Title: Mus musculus Myl4 (Myosin light chain 4)

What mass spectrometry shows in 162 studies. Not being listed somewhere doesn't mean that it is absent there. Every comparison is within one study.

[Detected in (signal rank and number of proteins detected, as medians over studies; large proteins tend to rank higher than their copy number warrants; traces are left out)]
- cardiac outflow tract	no. 6 of 6200 (1 study)
- left atrium	no. 74 of 5300 (2 studies, 16 to 130)
- right atrium	no. 84 of 5500 (2 studies, 12 to 160)
- C2C12 myotubes	no. 80 of 3700 (4 studies, 54 to 320)
- heart endothelial cells	no. 48 of 820 (1 study)
- embryonic heart ventricle	no. 70 of 500 (1 study)
- muscle-tendon junction	no. 240 of 3400 (1 study)
- diaphragm	no. 370 of 6100 (1 study)
- lung	no. 370 of 5400 (20 studies, middle half 260 to 650)
- muscle stem cells	no. 480 of 6900 (1 study)
- pre-B cells	no. 340 of 3000 (2 studies, 120 to 550)
- back skin	no. 370 of 3600 (1 study)
- heart left ventricle	no. 410 of 4200 (3 studies, 120 to 2400)
- heart	no. 400 of 3700 (30 studies, middle half 160 to 820)
- lung neutrophils	no. 410 of 3800 (1 study)
- tendon	no. 490 of 3600 (1 study)
- skeletal muscle	no. 520 of 3200 (12 studies, middle half 180 to 1200)
- primary myoblasts	no. 690 of 5000 (2 studies, 520 to 850)
- forepaw	no. 580 of 3500 (1 study)
- plantaris muscle	no. 180 of 300 (1 study)
- right ventricle	no. 740 of 4800 (4 studies, 260 to 880)
- lung tumor	no. 770 of 4400 (1 study)
- skin	no. 960 of 5500 (2 studies, 280 to 1600)
- middle cerebral artery	no. 440 of 1100 (1 study)
- head	no. 1000 of 5800 (1 study)
- bone marrow stromal cells	no. 410 of 800 (1 study)
- bone marrow pro/pre-B cells	no. 990 of 4200 (1 study)
- thoracic aorta	no. 1400 of 7900 (1 study)
- tail tendon	no. 810 of 2300 (1 study)
- gastrocnemius muscle	no. 1000 of 3100 (6 studies, 30 to 2300)
- aorta	no. 1200 of 4000 (4 studies, 73 to 3200)
- mast cells	no. 1600 of 6600 (1 study)
- tibialis anterior muscle	no. 900 of 2000 (3 studies, 660 to 960)
- cardiomyocytes	no. 870 of 1800 (3 studies, 800 to 1200)
- left ventricle	no. 1400 of 4700 (4 studies, 280 to 2700)
- muscle	no. 1200 of 3500 (1 study)
- soleus muscle	no. 1500 of 4800 (5 studies, 110 to 1800)
- pelvis	no. 1700 of 6100 (1 study)
- femur	no. 1700 of 6200 (1 study)
- aortic root	no. 1100 of 2400 (1 study)
- blood plasma	no. 1100 of 2400 (1 study)
- spleen B cells	no. 1800 of 5900 (2 studies, 1500 to 2000)
- neuroblastoma tumor	no. 2200 of 8200 (2 studies, 360 to 3900)
- quadriceps muscle	no. 1600 of 4200 (2 studies, 1100 to 2000)
- forearm bone	no. 2000 of 6400 (1 study)
- large intestine	no. 2200 of 7300 (1 study)
- round spermatids	no. 2100 of 6100 (2 studies, 1800 to 2400)
- type II pneumocytes	no. 1100 of 1600 (1 study)
- spleen	no. 2600 of 8100 (5 studies, 1200 to 4600)
- kidney glomerulus	no. 3100 of 8800 (1 study)
- calvaria	no. 2300 of 4600 (1 study)
- hematopoietic progenitor cells	no. 2800 of 6600 (1 study)
- intestine	no. 3100 of 7800 (2 studies, 730 to 5500)
- mini-oocytes	no. 2800 of 6000 (1 study)
- cerebral cortex	no. 3200 of 7000 (5 studies, 1700 to 4900)
- testis	no. 3300 of 7200 (2 studies, 3200 to 3500)
- B cells	no. 2800 of 4700 (2 studies, 2300 to 3300)
- full-grown oocytes	no. 2800 of 4200 (1 study)
- prefrontal cortex	no. 3400 of 6200 (3 studies, 3100 to 3800)
- cecum	no. 2900 of 4200 (1 study)
- thalamus	no. 4200 of 8800 (1 study)
- brain	no. 3800 of 6600 (9 studies, middle half 3600 to 4700)
- glomerulus	no. 4000 of 7400 (2 studies, 4000 to 4100)
- activated B cells	no. 4200 of 7800 (2 studies, 3800 to 4600)
- colon	no. 4400 of 8200 (2 studies, 3300 to 5500)
- striatum	no. 3800 of 5700 (3 studies, 3000 to 5600)
- forebrain	no. 4600 of 7600 (1 study)
- ovary	no. 4700 of 7900 (1 study)

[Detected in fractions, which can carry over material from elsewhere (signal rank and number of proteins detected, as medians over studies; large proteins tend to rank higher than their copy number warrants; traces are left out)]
- lung, nuclear extract	no. 29 of 7400 (1 study)
- skeletal muscle, soluble fraction	no. 72 of 3100 (1 study)
- heart, membranes	no. 290 of 4900 (1 study)
- skeletal muscle, insoluble fraction	no. 230 of 1800 (1 study)
- heart, mitochondria	no. 290 of 2500 (2 studies, 130 to 450)
- lung, insoluble fraction	no. 300 of 2000 (1 study)

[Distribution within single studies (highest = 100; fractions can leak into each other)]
- right atrium 100, left atrium 80, right ventricle 2, left ventricle 1
- heart 100, lung 36, skeletal muscle 31, liver 22, down to telencephalon 17
- spleen 100
- skeletal muscle 100, muscle-tendon junction 72, tendon 30
- lung 100, skeletal muscle 56, heart 51, large intestine 23, down to brain 6

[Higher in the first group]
- brown adipose tissue of adult mice; germline Ucp1 knockout vs wild type: 3× (n=8)
- conditioned serum-free medium of differentiated C2C12 myotubes; insulin (10 nM, 6 h) vs untreated: 2.1× (n=5)
- gastrocnemius muscle of adult male mice; COX10 knockout vs wild type: 4.9× (n=3)
- heart tissue of mice; heterozygous Chchd10 mutant knock-in vs wild type: 4× (n=4)
- hearts of mice; AAV wild-type Rbm20 vs PBS, in wild-type mice: 4.2× (n=4)
- inguinal white adipose tissue of adult male C57BL/6J mice; high-fat diet-induced obesity vs chow-fed control: 1.7× (n=5)
- oocyte-like cells (mini-oocytes) induced in culture from mouse embryonic stem cells vs fully grown oocytes collected from ovaries of mice; 8F mini-oocytes (day 21) vs in vivo fully grown oocytes: 8.4× (n=3)
- primary myoblasts isolated from mouse gastrocnemius muscle and expanded in culture; ERK inhibitor (24 h) vs DMSO: 10× (n=3)
- sorted male germ cells from mouse testis; round spermatids vs late diplotene spermatocytes: 3.3× (n=3)
- skeletal muscle of C57BL/6N mice; CAG-TFAM overexpression vs control: 4× (n=4)
- soleus muscle of adult male C57BL/6J mice; hypergravity (3 g) vs normal gravity (1 g): 3.9× (n=5)
- sorted male germ cells from mouse testis; zygotene vs leptotene spermatocytes: 2.6× (n=3)
- sorted male germ cells from mouse testis; early pachytene vs zygotene spermatocytes: 1.7× (n=3)
- spleen of C57BL/6J mice; 4 weeks vs 1 week of age: 3× (n=10)

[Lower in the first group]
- whole aorta of Srf-floxed mice treated with tamoxifen; smooth muscle Srf knockout vs Cre-negative control: 1.7× (n=6)
- primary B cells from mouse lymph nodes, activated in culture; LPS + IL-4 stimulation vs naive: 4.2× (n=3)
- CD19+ B cells sorted from lymph nodes of adult C57BL/6 mice; LPS and IL-4 (24 h) vs naive: 3.4× (n=3)
- B cells purified from lymph nodes of adult C57BL/6 mice; anti-CD40 (40 h) vs naive: 2.1× (n=3)
- B cells purified from lymph nodes of adult C57BL/6 mice; anti-CD40 + IL-4 (40 h) vs naive: 7.7× (n=3)
- biceps femoris muscle of young mice; voluntary wheel running vs sedentary, female mice at ZT4: 1.8× (n=3)
- sorted CD45-intermediate B220-intermediate IgM-negative pro- and pre-B cell precursors from bone marrow of mice; leukemia with heterozygous mutant IL7R vs control pro/pre-B cells: 7.7× (n=3)
- C2C12 mouse myotubes; sorafenib vs DMSO: 1.5× (n=3)
- ultrapure mitochondria isolated from hearts of 17-week-old mice; Ssbp1 knockout vs control: 4.4× (n=5)
- hearts of C57BL/6J mice; Ant1 knockout vs wild type: 1.7× (n=3)
- lung of adult C57BL/6J mice; Adh5 knockout vs wild type, both bleomycin-treated: 1.6× (n=3)
- cultured primary mouse mast cells; IgE and IL-33 vs untreated: 1.8× (n=4)
- cultured primary mouse mast cells; IL-4 and IL-33 vs untreated: 2.5× (n=4)
- cultured primary mouse mast cells; IgE, IL-4 and IL-33 vs untreated: 2.6× (n=4)
- testis of six-week-old male C57 mice; NHWD870 (4 mg/kg, 3 weeks) vs untreated: 1.6× (n=3)

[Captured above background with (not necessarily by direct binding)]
- TurboGFP-Trap pull-downs from mouse IBA brown pre-adipocyte cells with doxycycline-inducible tGFP constructs; TRIB3-tGFP pull-down vs tGFP alone: 5.2× (n=3)

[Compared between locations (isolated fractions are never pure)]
- Mus musculus; heart vs skeletal muscle: 3× higher (n=4)
- Mus musculus nuclear extract; kidney vs liver, ZT7: 8.2× lower (n=3)
- heart tissue of mice; left atrium vs left ventricle: 150× higher (n=3)
- Mus musculus nuclear extract; lung vs liver, ZT7: 14× higher (n=3)
- Mus musculus nuclear extract; lung vs liver, ZT10: 4.3× higher (n=3)
- heart tissue of mice; right atrium vs right ventricle: 48× higher (n=3)
- soleus muscle of mice, dissected into parts; tendon vs central muscle: 3.4× lower (n=4)
- soleus muscle of mice, dissected into parts; tendon vs muscle-tendon junction: 2.4× lower (n=4)
- Mus musculus; thymus vs spleen: quantified only in spleen (n=3)